# nuo14 – NADH dehydrogenase [ubiquinone] 1 alpha subcomplex subunit 13, Neurospora crassa

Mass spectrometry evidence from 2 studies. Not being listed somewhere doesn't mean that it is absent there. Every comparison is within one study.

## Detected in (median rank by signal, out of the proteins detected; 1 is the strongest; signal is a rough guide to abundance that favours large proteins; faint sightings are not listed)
- cultured cells; rank 1100 of 3600 (1 study)
- conidia; rank 1200 of 3600 (1 study)
- mycelium; rank 1300 of 3600 (1 study)